Title: Proteome of storage cells isolated from the tardigrade Ramazzottius varieornatus (1 to 201 of 1006)

Storage cells are free-floating cells in the tardigrade body cavity that hold nutrient reserves and are thought to supply yolk material to developing eggs. Ramazzottius varieornatus is a tardigrade that survives drying extremely well. Adults were starved for two days to clear algal food, then punctured with a needle, and the released storage cells were separated from body debris on a fine filter before the whole cells were digested for mass spectrometry.

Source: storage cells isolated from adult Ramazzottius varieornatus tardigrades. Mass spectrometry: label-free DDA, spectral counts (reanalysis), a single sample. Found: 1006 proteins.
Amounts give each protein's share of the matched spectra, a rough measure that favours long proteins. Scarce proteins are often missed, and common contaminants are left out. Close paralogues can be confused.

Vitellogenin (RvY_01073-1): 4.5%; Vitellogenin domain-containing protein (RvY_01091-1): 2.5%; Secretory-abundant heat soluble protein 1 (SAHS1): 1.3%; Secretory-abundant heat soluble protein 2 (SAHS2): 1.2%; Vitellogenin (RvY_01318-1): 1%; Calponin-homology (CH) domain-containing protein (RvY_05566-1): 0.82%; SAHS8 (RvY_02430-1): 0.74%; TEP1-F (RvY_13322): 0.7%; Uncharacterized protein (RvY_01002-1): 0.67%; Uncharacterized protein (RvY_04649): 0.45%; SH3 domain-containing protein (RvY_12154-1): 0.43%; CAHS8 (RvY_03957-1): 0.42%; Cytosolic-abundant heat soluble protein 3 (CAHS3): 0.4%; LEA5 (RvY_18026-1): 0.38%; Endoplasmic reticulum chaperone BIP (RvY_10061-1): 0.38%; SEA domain-containing protein (RvY_16129-2): 0.38%; Vacuolar protein sorting-associated protein 13 (RvY_17060-1): 0.37%; Protein disulfide-isomerase (RvY_09797-1): 0.35%; transketolase (RvY_05085-1): 0.35%.
Heat shock protein 60 (RvY_09959-1): 0.34%; Staphylococcal nuclease domain-containing protein 1 (RvY_09176-1): 0.33%; Uncharacterized protein (RvY_00942-1): 0.33%; HSP70-12 (RvY_12994-1): 0.32%; Reelin domain-containing protein (RvY_09979): 0.32%; Tr-type G domain-containing protein (RvY_14515-1): 0.32%; Cytosolic-abundant heat soluble protein 2 (CAHS2): 0.31%; arginine kinase (RvY_03866-1): 0.3%; Tardigrade-unique protein with predicted mitochondria targeting peptide 3 (ATPM3): 0.3%; P-type domain-containing protein (RvY_18278-1): 0.29%; Fructose-bisphosphate aldolase (RvY_13880): 0.29%; CAHS12 (RvY_13011-1): 0.29%; Spectrin beta chain (RvY_15494-1): 0.29%; Enolase (RvY_19000-1): 0.28%; Pyruvate carboxylase (RvY_02023-1): 0.28%; HSP90-2 (RvY_12993-1): 0.27%; UPAR/Ly6 domain-containing protein (RvY_17108-1): 0.27%; Laminin subunit alpha (RvY_12864-1): 0.26%; ATP synthase subunit beta (RvY_01493-1): 0.26%.
Uncharacterized protein (RvY_14811-1): 0.26%; Ribosome receptor lysine/proline rich domain-containing protein (RvY_08718): 0.25%; HSP20-1 (RvY_01018-1): 0.25%; Catalase (RvY_15726-1): 0.25%; HSP90-1 (RvY_05327-1): 0.25%; Hyaluronan/mRNA-binding protein domain-containing protein (RvY_11063-1): 0.24%; RNA helicase (RvY_00717-1): 0.24%; Carboxylic ester hydrolase (RvY_03940-1): 0.24%; Uncharacterized protein (RvY_14833-1): 0.24%; Metalloendopeptidase (RvY_04440-1): 0.24%; ATP synthase subunit alpha (RvY_01714-1): 0.24%; Paramyosin (RvY_15115-1): 0.24%; Uncharacterized protein (RvY_12594-1): 0.23%; Uncharacterized protein (RvY_13714-1): 0.23%; Alpha-1,4 glucan phosphorylase (RvY_15658-1): 0.23%; WAP domain-containing protein (RvY_12668-1): 0.22%; Triosephosphate isomerase (RvY_15542-1): 0.22%; Elongation factor 1-alpha (RvY_12370-1): 0.22%; Uncharacterized protein (RvY_17634-1): 0.22%.
10-formyltetrahydrofolate dehydrogenase (RvY_05615-1): 0.21%; Hemerythrin-like domain-containing protein (RvY_17842-1): 0.21%; 4-hydroxyphenylpyruvate dioxygenase (RvY_09880-1): 0.21%; Serpin domain-containing protein (RvY_19457-1): 0.21%; Chorion peroxidase (RvY_08671-1): 0.21%; K Homology domain-containing protein (RvY_11033-1): 0.21%; Clathrin heavy chain (RvY_15748-1): 0.21%; HSP70-2 (RvY_04263-1): 0.21%; Uncharacterized protein (RvY_17181-1): 0.21%; Uncharacterized protein (RvY_04858-1): 0.21%; SAHS6 (RvY_02421-1): 0.21%; Calreticulin (RvY_13628-1): 0.21%; CAHS4 (RvY_00868-1): 0.2%; CAHS16 (RvY_18645-1): 0.2%; Phosphoglycerate kinase (RvY_17552-1): 0.2%; Aminopeptidase (RvY_13252-1): 0.2%; Uncharacterized protein (RvY_01122-1): 0.2%; 40S ribosomal protein S3 (RvY_17548-1): 0.2%; T-complex protein 1 subunit theta (RvY_14380-1): 0.19%.
Malate dehydrogenase (RvY_00691): 0.19%; Vinculin (RvY_00232): 0.19%; Spectrin beta chain (RvY_10260-1): 0.19%; Laminin subunit gamma-1 (RvY_00479-1): 0.19%; Eukaryotic initiation factor 4A (RvY_12349): 0.19%; Isocitrate dehydrogenase (RvY_12666-1): 0.19%; LEA2 (RvY_18279-1): 0.19%; CAHS15 (RvY_16825-1): 0.18%; vesicle-fusing ATPase (RvY_00236): 0.18%; Actin (RvY_14968-1): 0.18%; Trans-1,2-dihydrobenzene-1,2-diol dehydrogenase (RvY_10670-1): 0.18%; SAHS4 (RvY_02365-1): 0.18%; Uncharacterized protein (RvY_05556-1): 0.18%; glutamate dehydrogenase (RvY_13295-1): 0.18%; 14-3-3 domain-containing protein (RvY_13950-1): 0.18%; Translation elongation factor EF1B beta/delta subunit guanine nucleotide exchange domain-containing protein (RvY_12384-1): 0.18%; Serpin domain-containing protein (RvY_14815-1): 0.18%; NADP-dependent oxidoreductase domain-containing protein (RvY_08327-1): 0.17%; Phosphoenolpyruvate carboxykinase (RvY_07719-1): 0.17%.
C-1-tetrahydrofolate synthase, cytoplasmic (RvY_06441-1): 0.17%; Actin-interacting protein 1 (RvY_04633-1): 0.17%; Alanine--tRNA ligase (RvY_15107-1): 0.17%; Glucose-6-phosphate isomerase (RvY_08128-1): 0.17%; C-CAP/cofactor C-like domain-containing protein (RvY_16585-1): 0.17%; Tectonic domain-containing protein (RvY_12635-1): 0.17%; LEA8 (RvY_08658-1): 0.16%; Calcium-transporting ATPase (RvY_05571): 0.16%; Polyadenylate-binding protein (RvY_14542-1): 0.16%; Dihydropyrimidine dehydrogenase (RvY_09459-1): 0.16%; Cytosol aminopeptidase domain-containing protein (RvY_04715-1): 0.16%; Elongation factor 1-gamma (RvY_09564-1): 0.16%; Tropomyosin (RvY_05755): 0.16%; CAHS6 (RvY_01096-1): 0.16%; Uncharacterized protein (RvY_12593-1): 0.15%; Uncharacterized protein (RvY_03543-1): 0.15%; Uncharacterized protein (RvY_09625-1): 0.15%; Uncharacterized protein (RvY_02632-1): 0.15%; Long-chain-fatty-acid--CoA ligase (RvY_04290-1): 0.15%.
MI domain-containing protein (RvY_11378-1): 0.15%; SMP-LTD domain-containing protein (RvY_13997-1): 0.15%; Nidogen-1 (RvY_07242-1): 0.15%; Pyruvate kinase (RvY_03701-1): 0.15%; CAHS11 (RvY_12773-1): 0.15%; Trifunctional enzyme subunit alpha, mitochondrial (RvY_16935-1): 0.15%; Laminin subunit beta-1 (RvY_04999-1): 0.15%; Moesin/ezrin/radixin homolog 1 (RvY_10516-1): 0.15%; Protein disulfide-isomerase (RvY_09956-1): 0.15%; (S)-3-amino-2-methylpropionate transaminase (RvY_12800-1): 0.15%; Uncharacterized protein (RvY_18949-1): 0.15%; phosphoglucomutase (alpha-D-glucose-1,6-bisphosphate-dependent) (RvY_19258-1): 0.15%; Ig-like domain-containing protein (RvY_08838-1): 0.15%; Kinesin heavy chain (RvY_07638-1): 0.15%; FAS1 domain-containing protein (RvY_06556-1): 0.14%; Probable methylmalonate-semialdehyde/malonate-semialdehyde dehydrogenase [acylating], mitochondrial (RvY_13882-1): 0.14%; UDP-glucuronosyltransferase (RvY_16663-1): 0.14%; Peptidyl-prolyl cis-trans isomerase (RvY_17896-1): 0.14%; Neurotransmitter-gated ion-channel ligand-binding domain-containing protein (RvY_06743-1): 0.14%.
Uncharacterized protein (RvY_06960): 0.14%; Uncharacterized protein (RvY_16530-1): 0.14%; Small ribosomal subunit protein eS1 (RvY_18328-1): 0.14%; P-type domain-containing protein (RvY_01015-1): 0.14%; T-complex protein 1 subunit gamma (RvY_17072-1): 0.14%; Serpin domain-containing protein (RvY_04665-1): 0.14%; HSP70-5 (RvY_17642-1): 0.14%; Glucose-6-phosphate 1-dehydrogenase (RvY_05082-1): 0.14%; Saccharopine dehydrogenase NADP binding domain-containing protein (RvY_16013-1): 0.14%; Glyceraldehyde-3-phosphate dehydrogenase (RvY_09238-1): 0.14%; Uncharacterized protein (RvY_03751): 0.14%; Malate dehydrogenase (RvY_05384-1): 0.14%; Glycogen debranching enzyme (RvY_02714-1): 0.14%; Eukaryotic translation initiation factor 3 subunit C (RvY_03405): 0.14%; L-lactate dehydrogenase (RvY_10496-1): 0.14%; Uncharacterized protein (RvY_07952-1): 0.13%; LEA7 (RvY_01467-1): 0.13%; Serpin domain-containing protein (RvY_01056-1): 0.13%; Uncharacterized protein (RvY_13921-1): 0.13%.
Glycerol-3-phosphate dehydrogenase (RvY_17629-1): 0.13%; EB domain-containing protein (RvY_17070-1): 0.13%; LEA9 (RvY_18030-1): 0.13%; Cytosolic-abundant heat soluble protein 1 (CAHS1): 0.13%; RNA helicase (RvY_01609-1): 0.13%; Small ribosomal subunit protein uS4 (RvY_01164): 0.13%; LTD domain-containing protein (RvY_07809-1): 0.13%; Translationally-controlled tumor protein homolog (RvY_02549-1): 0.13%; Aldehyde dehydrogenase domain-containing protein (RvY_18382-1): 0.13%; Vitellogenin domain-containing protein (RvY_17140): 0.13%; Prolyl endopeptidase (RvY_13822-1): 0.13%; Cytoplasmic aconitate hydratase (RvY_12172-1): 0.13%; Sorting nexin-2 (RvY_11118-1): 0.13%; Serpin domain-containing protein (RvY_07940-1): 0.13%; 60S acidic ribosomal protein P0 (RvY_18550-1): 0.13%; T-complex protein 1 subunit delta (RvY_01149-1): 0.13%; Uncharacterized protein (RvY_07849): 0.13%; Dipeptidyl peptidase 3 (RvY_08855-1): 0.13%; Formimidoyltransferase-cyclodeaminase (RvY_10515-1): 0.13%.
Small ribosomal subunit protein eS6 (RvY_15604-1): 0.13%; Gamma-glutamyltransferase (RvY_18492-1): 0.13%; glutathione transferase (RvY_16447-1): 0.12%; Large ribosomal subunit protein uL18 (RvY_14502): 0.12%; Rab GDP dissociation inhibitor (RvY_05179-1): 0.12%; Enoyl reductase (ER) domain-containing protein (RvY_04203-1): 0.12%; Uncharacterized protein (RvY_08490-2): 0.12%; Uncharacterized protein (RvY_17139-4): 0.12%; peptidylprolyl isomerase (RvY_08084-1): 0.12%; phosphoethanolamine N-methyltransferase (RvY_15158-1): 0.12%; Glycine--tRNA ligase (RvY_09572-1): 0.12%; Tubulin alpha chain (RvY_10073-1): 0.12%; GST N-terminal domain-containing protein (RvY_07194): 0.12%; Fibronectin type-III domain-containing protein (RvY_05668-1): 0.12%; HSP70-13 (RvY_14004-1): 0.12%; Tubulin beta chain (RvY_13916-1): 0.12%; FAD-binding PCMH-type domain-containing protein (RvY_13260): 0.12%; Pentatricopeptide repeat-containing protein 2, mitochondrial (RvY_10965-1): 0.12%; Propionyl-CoA carboxylase alpha chain, mitochondrial (RvY_07229-1): 0.12%.
Uncharacterized protein (RvY_16685-1): 0.12%; Peptidase S1 domain-containing protein (RvY_05670-1): 0.12%; Group 3 late-embryogenesis abundant protein, mitochondrial (RvLEAM): 0.12%; ADP/ATP translocase (RvY_08772-1): 0.12%; Thymosin beta (RvY_15927-1): 0.12%; 6-phosphogluconolactonase (RvY_18507-1): 0.12%; Asparagine--tRNA ligase, cytoplasmic (RvY_17380-1): 0.11%; Uncharacterized protein (RvY_17077-1): 0.11%; Aldehyde dehydrogenase domain-containing protein (RvY_14592-1): 0.11%; Aspartate--tRNA ligase, cytoplasmic (RvY_00331-1): 0.11%; Glycine zipper domain-containing protein (RvY_10343-1): 0.11%.

Vitellogenins and related yolk proteins lead the list, as expected for cells that store nutrients. Several tardigrade-specific heat-soluble proteins of the SAHS and CAHS families, along with a LEA protein, rank among the most abundant; these families are linked to desiccation tolerance. Values are each protein's share of the sample's spectral counts, not absolute amounts.